## Caenorhabditis elegans prp-18 Pre-mRNA-splicing factor 18 [O45431]

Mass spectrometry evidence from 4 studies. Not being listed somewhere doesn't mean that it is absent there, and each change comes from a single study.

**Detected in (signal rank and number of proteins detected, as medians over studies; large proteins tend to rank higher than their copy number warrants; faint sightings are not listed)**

• whole organism	no. 3300 of 5300 (1 study)

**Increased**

• ufd-3 mutant vs wild type [whole Caenorhabditis elegans worms]: 1.7-fold (n=3)

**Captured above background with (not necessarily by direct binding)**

• DAF-16::TurboID pull-down vs control line pull-down, wild-type background [streptavidin pull-downs of biotinylated proteins from whole Caenorhabditis elegans animals]: 230-fold (n=3)
• DAF-16::TurboID pull-down in daf-2(e1370) vs control line pull-down [streptavidin pull-downs of biotinylated proteins from whole Caenorhabditis elegans animals]: 950-fold (n=3)
• TurboID::PRG-1 pull-down vs TurboID::PIE-1 3'UTR control [TurboID proximity-labelling pull-downs from adult Caenorhabditis elegans]: 3.6-fold (n=3)